Title: TCDM_06177, Translation initiation factor beta propellor-like domain-containing protein, Trypanosoma cruzi

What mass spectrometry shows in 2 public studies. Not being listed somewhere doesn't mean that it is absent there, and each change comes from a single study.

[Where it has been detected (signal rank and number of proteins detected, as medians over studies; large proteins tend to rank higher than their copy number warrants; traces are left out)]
* cultured cells [#2500 of 3700 (1 study)]

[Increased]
* metacyclic trypomastigotes vs epimastigotes — Trypanosoma cruzi Sylvio X10 metacyclic trypomastigotes purified from culture vs Trypanosoma cruzi Sylvio X10 epimastigotes from axenic culture — 1.8-fold (n=4)
* amastigotes vs epimastigotes — Trypanosoma cruzi Sylvio X10 amastigotes purified from infected H9-C2 cardiomyocyte cultures vs Trypanosoma cruzi Sylvio X10 epimastigotes from axenic culture — 3.2-fold (n=4)
* cell-derived trypomastigotes vs epimastigotes — Trypanosoma cruzi Sylvio X10 cell culture-derived trypomastigotes from infected H9-C2 cardiomyocyte cultures vs Trypanosoma cruzi Sylvio X10 epimastigotes from axenic culture — 2.3-fold (n=4)